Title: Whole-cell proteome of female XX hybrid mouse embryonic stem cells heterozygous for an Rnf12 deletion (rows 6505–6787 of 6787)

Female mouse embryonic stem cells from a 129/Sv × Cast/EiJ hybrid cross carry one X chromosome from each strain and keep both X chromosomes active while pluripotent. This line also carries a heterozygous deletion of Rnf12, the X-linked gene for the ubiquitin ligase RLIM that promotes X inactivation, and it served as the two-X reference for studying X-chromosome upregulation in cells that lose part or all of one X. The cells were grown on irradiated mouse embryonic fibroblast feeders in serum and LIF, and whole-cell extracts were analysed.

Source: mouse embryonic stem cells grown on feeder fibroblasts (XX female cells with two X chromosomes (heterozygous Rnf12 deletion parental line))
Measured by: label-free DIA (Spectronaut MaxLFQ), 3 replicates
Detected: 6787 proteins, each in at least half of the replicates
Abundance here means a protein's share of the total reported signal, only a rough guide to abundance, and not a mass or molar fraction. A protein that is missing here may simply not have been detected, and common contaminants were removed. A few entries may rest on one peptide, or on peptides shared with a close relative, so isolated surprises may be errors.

rank,symbol,protein_name,share (ppm),detected_in
6505,Zfp41,Zinc finger protein 41,0.26,3/3
6506,Tmem245,Transmembrane protein 245,0.26,2/3
6507,Zscan12,Zinc finger and SCAN domain-containing protein 12,0.26,3/3
6508,Ccdc102a,Coiled-coil domain-containing protein 102A,0.26,2/3
6509,Cby1,Protein chibby homolog 1,0.26,2/3
6510,Bspry,B box and SPRY domain-containing protein,0.26,2/3
6511,Man2c1,Alpha-mannosidase 2C1,0.26,2/3
6512,Nek4,Serine/threonine-protein kinase Nek4,0.26,2/3
6513,Map3k1,Mitogen-activated protein kinase kinase kinase 1,0.25,2/3
6514,Pgap6,Post-GPI attachment to proteins factor 6,0.25,2/3
6515,Orai1,Calcium release-activated calcium channel protein 1,0.25,2/3
6516,Man1a1,"Mannosyl-oligosaccharide 1,2-alpha-mannosidase IA",0.25,3/3
6517,Apbb2,Amyloid beta precursor protein binding family B member 2,0.25,3/3
6518,Ccdc107,Coiled-coil domain-containing protein 107,0.25,3/3
6519,Fbrs,"Isoform of Q8R089, Probable fibrosin-1",0.25,3/3
6520,Airim,AFG2-interacting ribosome maturation factor,0.25,2/3
6521,Ugt1a6,UDP-glucuronosyltransferase 1A6,0.25,3/3
6522,Dok1,Docking protein 1,0.25,2/3
6523,Zfp62,Zinc finger protein 62,0.25,3/3
6524,Fam20b,Glycosaminoglycan xylosylkinase,0.25,2/3
6525,Rictor,Rapamycin-insensitive companion of mTOR,0.24,2/3
6526,Ipo13,Importin-13,0.24,2/3
6527,Kmt5a,N-lysine methyltransferase KMT5A,0.24,3/3
6528,Arhgef39,Rho guanine nucleotide exchange factor 39,0.24,3/3
6529,Otulin,Ubiquitin thioesterase otulin,0.24,3/3
6530,Cluap1,Clusterin-associated protein 1,0.24,3/3
6531,Fancl,E3 ubiquitin-protein ligase FANCL,0.24,3/3
6532,Fam210b,"Protein FAM210B, mitochondrial",0.24,2/3
6533,Vezt,Vezatin,0.24,3/3
6534,Lpcat2,Lysophosphatidylcholine acyltransferase 2,0.24,3/3
6535,Tex19.1,Testis-expressed protein 19.1,0.24,2/3
6536,Sfrp1,Secreted frizzled-related protein 1,0.23,2/3
6537,Parp12,Protein mono-ADP-ribosyltransferase PARP12,0.23,3/3
6538,Pus3,tRNA pseudouridine(38/39) synthase,0.23,3/3
6539,Copz2,Coatomer subunit zeta-2,0.23,3/3
6540,Nxt2,NTF2-related export protein 2,0.23,2/3
6541,Or10ak11,"Isoform of Q7TQV7, Olfactory receptor family 10 subfamily AK member 11",0.23,2/3
6542,Adprm,Manganese-dependent ADP-ribose/CDP-alcohol diphosphatase,0.23,3/3
6543,Panx1,Pannexin-1,0.23,3/3
6544,Cep250,Centrosome-associated protein CEP250,0.23,2/3
6545,Steap3,Metalloreductase STEAP3,0.23,2/3
6546,Zcrb1,Zinc finger CCHC-type and RNA-binding motif-containing protein 1,0.23,2/3
6547,Ift81,Intraflagellar transport protein 81 homolog,0.23,3/3
6548,Tsc1,Hamartin,0.23,3/3
6549,Myorg,Myogenesis-regulating glycosidase,0.23,3/3
6550,Unc119,Protein unc-119 homolog A,0.22,2/3
6551,Ankrd50,"Isoform of A6H6J9, Ankyrin repeat domain 50",0.22,2/3
6552,Dhrsx,Polyprenol dehydrogenase,0.22,2/3
6553,Gbe1,"1,4-alpha-glucan-branching enzyme",0.22,2/3
6554,Zfyve16,Zinc finger FYVE domain-containing protein 16,0.22,2/3
6555,Icmt,Protein-S-isoprenylcysteine O-methyltransferase,0.22,2/3
6556,Arhgef17,Rho guanine nucleotide exchange factor 17,0.22,3/3
6557,St14,Suppressor of tumorigenicity 14 protein homolog,0.22,3/3
6558,Qprt,Nicotinate-nucleotide pyrophosphorylase [carboxylating],0.22,2/3
6559,Cep135,Centrosomal protein of 135 kDa,0.22,2/3
6560,Cyct,"Cytochrome c, testis-specific",0.21,2/3
6561,Large2,Xylosyl- and glucuronyltransferase LARGE2,0.21,3/3
6562,Cyp4f13,Cytochrome P450 CYP4F13,0.21,3/3
6563,Cbx6,Chromobox protein homolog 6,0.21,3/3
6564,Eri3,ERI1 exoribonuclease 3,0.21,3/3
6565,Tmem161b,Transmembrane protein 161B,0.21,2/3
6566,Tcf12,Transcription factor 12,0.21,3/3
6567,Cir1,Corepressor interacting with RBPJ 1,0.21,2/3
6568,Msl1,Male-specific lethal 1 homolog,0.21,2/3
6569,Mageb4,Melanoma-associated antigen B4,0.21,3/3
6570,Scyl3,Protein-associating with the carboxyl-terminal domain of ezrin,0.21,2/3
6571,Maf1,Repressor of RNA polymerase III transcription MAF1 homolog,0.21,2/3
6572,Eef2kmt,Protein-lysine N-methyltransferase EEF2KMT,0.21,3/3
6573,Il17rd,Interleukin-17 receptor D,0.21,2/3
6574,Cog8,Conserved oligomeric Golgi complex subunit 8,0.21,2/3
6575,Srrm3,Serine/arginine repetitive matrix protein 3,0.21,2/3
6576,Tafazzin,Tafazzin,0.21,2/3
6577,Esrra,Steroid hormone receptor ERR1,0.21,3/3
6578,Lipg,Endothelial lipase,0.21,3/3
6579,Zc3h7a,Zinc finger CCCH type-containing 7 A,0.21,2/3
6580,Angptl2,Angiopoietin-related protein 2,0.2,3/3
6581,Fcsk,L-fucose kinase,0.2,3/3
6582,Tdg,G/T mismatch-specific thymine DNA glycosylase,0.2,2/3
6583,Nfe2l1,Endoplasmic reticulum membrane sensor NFE2L1,0.2,2/3
6584,Zfhx2,Zinc finger homeobox protein 2,0.2,2/3
6585,Fbxw7,F-box/WD repeat-containing protein 7,0.2,3/3
6586,Phc2,Polyhomeotic-like protein 2,0.2,2/3
6587,Cpeb4,Cytoplasmic polyadenylation element-binding protein 4,0.2,3/3
6588,Dnajc25,DnaJ homolog subfamily C member 25,0.2,3/3
6589,Rnf4,E3 ubiquitin-protein ligase RNF4,0.2,2/3
6590,Tubgcp5,Gamma-tubulin complex component 5,0.2,3/3
6591,Mogat2,2-acylglycerol O-acyltransferase 2,0.2,3/3
6592,Marf1,Meiosis regulator and mRNA stability factor 1,0.2,3/3
6593,Tapbp,Tapasin,0.19,2/3
6594,Optn,Optineurin,0.19,2/3
6595,1810024B03Rik,RIKEN cDNA 1810024B03 gene,0.19,3/3
6596,Zdhhc20,Palmitoyltransferase ZDHHC20,0.19,3/3
6597,Tbc1d22b,"TBC1 domain family, member 22B",0.19,3/3
6598,Wdr25,WD repeat-containing protein 25,0.19,3/3
6599,Znf511,Zinc finger protein 511,0.19,2/3
6600,Tmem248,Transmembrane protein 248,0.19,2/3
6601,Zfp715,Zinc finger protein 715,0.19,2/3
6602,Bola3,BolA-like protein 3,0.19,3/3
6603,Eurl,Protein EURL homolog,0.19,2/3
6604,Troap,Tastin,0.19,3/3
6605,Agap1,"Arf-GAP with GTPase, ANK repeat and PH domain-containing protein 1",0.19,2/3
6606,Gpank1,G patch domain and ankyrin repeat-containing protein 1,0.19,2/3
6607,Dpagt1,UDP-N-acetylglucosamine--dolichyl-phosphate N-acetylglucosaminephosphotransferase,0.18,2/3
6608,Ube3b,Ubiquitin-protein ligase E3B,0.18,2/3
6609,Ksr1,Kinase suppressor of Ras 1,0.18,2/3
6610,Crat,Carnitine O-acetyltransferase,0.18,3/3
6611,Triap1,TP53-regulated inhibitor of apoptosis 1,0.18,2/3
6612,Trim44,Tripartite motif-containing protein 44,0.18,2/3
6613,Dcaf15,DDB1- and CUL4-associated factor 15,0.18,3/3
6614,Saraf,Store-operated calcium entry-associated regulatory factor,0.18,2/3
6615,Eml2,Echinoderm microtubule-associated protein-like 2,0.18,2/3
6616,Tspan7,Tetraspanin-7,0.18,2/3
6617,Pank3,Pantothenate kinase 3,0.18,3/3
6618,Tm4sf1,Transmembrane 4 L6 family member 1,0.18,2/3
6619,Zzef1,Zinc finger ZZ-type and EF-hand domain-containing protein 1,0.18,2/3
6620,Kctd3,BTB/POZ domain-containing protein KCTD3,0.18,2/3
6621,Ric1,Guanine nucleotide exchange factor subunit RIC1,0.18,3/3
6622,R3hcc1l,Coiled-coil domain-containing protein R3HCC1L,0.18,2/3
6623,Golga1,Golgin subfamily A member 1,0.17,2/3
6624,Miga2,Mitoguardin 2,0.17,3/3
6625,Rhpn2,Rhophilin-2,0.17,2/3
6626,Klhdc10,Kelch domain-containing protein 10,0.17,3/3
6627,Dtx2,Probable E3 ubiquitin-protein ligase DTX2,0.17,2/3
6628,Zmynd19,Zinc finger MYND domain-containing protein 19,0.17,2/3
6629,Atg4a,Cysteine protease ATG4A,0.17,2/3
6630,Ccdc91,Coiled-coil domain-containing protein 91,0.17,3/3
6631,Mast2,Microtubule-associated serine/threonine-protein kinase 2,0.17,2/3
6632,Sft2d2,Vesicle transport protein SFT2B,0.17,2/3
6633,Shb,SH2 domain-containing adapter protein B,0.17,2/3
6634,Mef2d,Myocyte-specific enhancer factor 2D,0.17,3/3
6635,Usb1,U6 snRNA phosphodiesterase 1,0.17,3/3
6636,Fam193b,Protein FAM193B,0.17,3/3
6637,R3hcc1,R3H and coiled-coil domain-containing protein 1,0.16,2/3
6638,Ap4e1,AP-4 complex subunit epsilon-1,0.16,2/3
6639,Smad1,Mothers against decapentaplegic homolog 1,0.16,2/3
6640,Txnrd3,Thioredoxin reductase 3,0.16,3/3
6641,Klf3,Krueppel-like factor 3,0.16,2/3
6642,Clk4,Dual specificity protein kinase CLK4,0.16,3/3
6643,Tmem175,Endosomal/lysosomal proton channel TMEM175,0.16,2/3
6644,Evl,Ena/VASP-like protein,0.16,2/3
6645,Bbip1,BBSome-interacting protein 1,0.16,2/3
6646,Zer1,Protein zer-1 homolog,0.16,2/3
6647,Trim39,E3 ubiquitin-protein ligase TRIM39,0.16,3/3
6648,Idua,Alpha-L-iduronidase,0.16,3/3
6649,Rnf6,E3 ubiquitin-protein ligase RNF6,0.16,2/3
6650,Enc1,Ectoderm-neural cortex protein 1,0.16,2/3
6651,Zbtb12,Zinc finger and BTB domain-containing 12,0.16,2/3
6652,Ccdc71,Coiled-coil domain-containing protein 71,0.16,3/3
6653,Tctn3,Tectonic-3,0.16,2/3
6654,Faap24,Fanconi anemia core complex-associated protein 24,0.16,3/3
6655,Ddx11,ATP-dependent DNA helicase DDX11,0.15,3/3
6656,Trio,Triple functional domain protein,0.15,2/3
6657,Stk17b,Serine/threonine-protein kinase 17B,0.15,3/3
6658,Jtb,Protein JTB,0.15,2/3
6659,Lpl,Lipoprotein lipase,0.15,3/3
6660,Slc1a2,Excitatory amino acid transporter 2,0.15,2/3
6661,Fadd,FAS-associated death domain protein,0.15,3/3
6662,Entpd5,Ectonucleoside triphosphate diphosphohydrolase 5,0.15,2/3
6663,Plxdc2,Plexin domain-containing protein 2,0.15,2/3
6664,Dnah11,"Dynein, axonemal, heavy chain 11",0.15,2/3
6665,Pcnx2,Pecanex-like protein 2,0.15,2/3
6666,Slc66a3,Solute carrier family 66 member 3,0.14,2/3
6667,Lamc2,"Isoform of Q61092, Laminin subunit gamma-2",0.14,2/3
6668,Fyn,Tyrosine-protein kinase Fyn,0.14,2/3
6669,Cntrl,Centriolin,0.14,2/3
6670,Traf3ip1,TRAF3-interacting protein 1,0.14,2/3
6671,Mospd3,Motile sperm domain-containing protein 3,0.14,2/3
6672,R3hdm4,R3H domain-containing protein 4,0.14,2/3
6673,Rpusd1,RNA pseudouridylate synthase domain-containing protein 1,0.14,2/3
6674,Igtp,Immunity-related GTPase family M protein 3,0.14,2/3
6675,Zdhhc21,Palmitoyltransferase ZDHHC21,0.14,2/3
6676,Usp32,Ubiquitin carboxyl-terminal hydrolase 32,0.14,3/3
6677,Six5,Homeobox protein SIX5,0.14,2/3
6678,Arl13b,ADP-ribosylation factor-like protein 13B,0.14,2/3
6679,Grem1,Gremlin-1,0.14,3/3
6680,Zfp189,Zinc finger protein 189,0.14,2/3
6681,Rgs10,Regulator of G-protein signaling 10,0.13,3/3
6682,Dph7,Diphthine methyltransferase,0.13,2/3
6683,mt-Co3,Cytochrome c oxidase subunit 3,0.13,2/3
6684,Cd80,T-lymphocyte activation antigen CD80,0.13,3/3
6685,Ccn4,CCN family member 4,0.13,2/3
6686,Dtna,Dystrobrevin alpha,0.13,3/3
6687,Slc18b1,MFS-type transporter SLC18B1,0.13,3/3
6688,Sulf1,Extracellular sulfatase Sulf-1,0.13,2/3
6689,Vcpkmt,Protein N-lysine methyltransferase METTL21D,0.12,3/3
6690,Cep290,Centrosomal protein of 290 kDa,0.12,3/3
6691,Clcn3,H(+)/Cl(-) exchange transporter 3,0.12,2/3
6692,Zfp7,Zinc finger protein 7,0.12,2/3
6693,Myl6b,Myosin light chain 6B,0.12,2/3
6694,Polg2,DNA polymerase subunit gamma-2,0.12,2/3
6695,Pierce1,Piercer of microtubule wall 1 protein,0.12,3/3
6696,Gmpr,GMP reductase 1,0.12,2/3
6697,Thumpd2,U6 snRNA (guanine-N(2))-methyltransferase THUMPD2,0.12,3/3
6698,Rad54l,DNA repair and recombination protein RAD54-like,0.12,2/3
6699,Tcf4,"Isoform of Q60722, Transcription factor 4",0.12,3/3
6700,Hacl1,2-hydroxyacyl-CoA lyase 1,0.11,2/3
6701,Prkca,Protein kinase C alpha type,0.11,3/3
6702,Ehbp1l1,"Isoform of Q99MS7, EH domain-binding protein 1-like protein 1",0.11,3/3
6703,Bbs7,BBSome complex member BBS7,0.11,2/3
6704,Mmgt2,Membrane magnesium transporter 2,0.11,2/3
6705,Nf1,Neurofibromin,0.11,2/3
6706,Cyp4f16,Cytochrome P450 CYP4F16,0.11,2/3
6707,Sdc2,Syndecan-2,0.11,2/3
6708,Rad51c,DNA repair protein RAD51 homolog 3,0.11,2/3
6709,Tlk1,Serine/threonine-protein kinase tousled-like 1,0.11,3/3
6710,Zfp317,"Isoform of Q8C0Q5, Zinc finger protein 317",0.11,3/3
6711,1700025G04Rik,Uncharacterized protein C1orf21 homolog,0.11,3/3
6712,Znf276,Zinc finger protein 276,0.11,2/3
6713,Slc39a8,Metal cation symporter ZIP8,0.11,2/3
6714,Tfcp2,Alpha-globin transcription factor CP2,0.11,3/3
6715,Amer1,APC membrane recruitment protein 1,0.11,3/3
6716,Zfp407,Zinc finger protein 407,0.11,2/3
6717,Gstcd,Glutathione S-transferase C-terminal domain-containing protein,0.11,2/3
6718,Srek1ip1,Protein SREK1IP1,0.11,2/3
6719,Ric8b,Chaperone Ric-8B,0.11,2/3
6720,Ift80,Intraflagellar transport protein 80 homolog,0.1,2/3
6721,Zfp617,"Isoform of Q91WM0, Zinc finger protein 617",0.1,2/3
6722,Ctsf,Cathepsin F,0.1,2/3
6723,Slc30a9,"Proton-coupled zinc antiporter SLC30A9, mitochondrial",0.1,2/3
6724,E2f8,Transcription factor E2F8,0.1,3/3
6725,Eri2,ERI1 exoribonuclease 2,0.1,2/3
6726,Tmem234,Transmembrane protein 234,0.098,2/3
6727,Dhdds,Dehydrodolichyl diphosphate synthase complex subunit Dhdds,0.098,3/3
6728,Rasip1,Ras-interacting protein 1,0.097,3/3
6729,Sh3bp5l,SH3 domain-binding protein 5-like,0.093,2/3
6730,Auts2,Autism susceptibility gene 2 protein homolog,0.092,2/3
6731,Mfap3,Microfibril-associated glycoprotein 3,0.09,2/3
6732,Zfp26,Zinc finger protein 26,0.089,3/3
6733,Adss1,Adenylosuccinate synthetase isozyme 1,0.089,2/3
6734,Fosl1,Fos-related antigen 1,0.087,2/3
6735,Fras1,Extracellular matrix organizing protein FRAS1,0.087,2/3
6736,Ap5z1,AP-5 complex subunit zeta-1,0.086,2/3
6737,Znf330,Zinc finger protein 330,0.084,2/3
6738,Myo1g,Unconventional myosin-Ig,0.084,2/3
6739,Nr3c1,Glucocorticoid receptor,0.084,2/3
6740,Mgrn1,E3 ubiquitin-protein ligase MGRN1,0.084,2/3
6741,Notch4,Neurogenic locus notch homolog protein 4,0.083,2/3
6742,Amotl2,Angiomotin-like protein 2,0.083,2/3
6743,Slc35e2a,Solute carrier family 35 member E2A,0.082,3/3
6744,Btbd2,BTB (POZ) domain-containing 2,0.081,2/3
6745,Msrb2,"Methionine-R-sulfoxide reductase B2, mitochondrial",0.079,2/3
6746,Tmc6,Transmembrane channel-like protein 6,0.078,3/3
6747,Zbtb24,Zinc finger and BTB domain-containing protein 24,0.077,2/3
6748,Fam204a,Protein FAM204A,0.076,2/3
6749,Fhip2b,FHF complex subunit HOOK-interacting protein 2B,0.075,2/3
6750,Btbd1,BTB/POZ domain-containing protein 1,0.074,2/3
6751,Sema7a,Semaphorin-7A,0.074,2/3
6752,Slc5a3,Sodium/myo-inositol cotransporter,0.074,2/3
6753,Fig4,Polyphosphoinositide phosphatase,0.072,2/3
6754,Prr5,Proline-rich protein 5,0.072,2/3
6755,5031439G07Rik,"Isoform of Q3UE31, RIKEN cDNA 5031439G07 gene",0.069,3/3
6756,Senp6,Sentrin-specific protease 6,0.068,2/3
6757,Jag1,Protein jagged-1,0.068,3/3
6758,Tceal5,Transcription elongation factor A protein-like 5,0.067,2/3
6759,Tram2,Translocating chain-associated membrane protein 2,0.064,2/3
6760,She,SH2 domain-containing adapter protein E,0.062,3/3
6761,Kif26a,Kinesin-like protein KIF26A,0.062,3/3
6762,Rad9a,Cell cycle checkpoint control protein RAD9A,0.062,3/3
6763,Gstt2,Glutathione S-transferase theta-2,0.057,2/3
6764,Micu3,"Calcium uptake protein 3, mitochondrial",0.057,2/3
6765,Pxmp2,Peroxisomal membrane protein 2,0.057,2/3
6766,Hpca,Neuron-specific calcium-binding protein hippocalcin,0.057,2/3
6767,Flrt2,Leucine-rich repeat transmembrane protein FLRT2,0.056,2/3
6768,Tmem186,Transmembrane protein 186,0.052,2/3
6769,Tiam1,Rho guanine nucleotide exchange factor TIAM1,0.05,2/3
6770,Myd88,Myeloid differentiation primary response protein MyD88,0.047,2/3
6771,F2r,Proteinase-activated receptor 1,0.046,2/3
6772,Ccdc66,Coiled-coil domain-containing protein 66,0.045,2/3
6773,Dip2a,Disco-interacting protein 2 homolog A,0.042,3/3
6774,Usp6nl,USP6 N-terminal-like protein,0.036,2/3
6775,Igfbp7,Insulin-like growth factor-binding protein 7,0.035,2/3
6776,Kiaa0319l,Dyslexia-associated protein KIAA0319-like protein,0.028,2/3
6777,Rc3h2,Roquin-2,0.028,2/3
6778,Pnma5,Paraneoplastic antigen-like protein 5,0.027,2/3
6779,Znf146,Zinc finger protein OZF,0.026,2/3
6780,Dock4,Dedicator of cytokinesis protein 4,0.025,2/3
6781,Dlgap3,Disks large-associated protein 3,0.024,2/3
6782,Rnf111,E3 ubiquitin-protein ligase Arkadia,0.022,3/3
6783,Dop1a,Protein DOP1A,0.022,3/3
6784,Lrrc58,Leucine-rich repeat-containing protein 58,0.019,2/3
6785,Ano8,Anoctamin-8,0.019,2/3
6786,Cnksr3,Connector enhancer of kinase suppressor of ras 3,0.016,2/3
6787,Styxl2,Serine/threonine/tyrosine-interacting-like protein 2,0.0071,2/3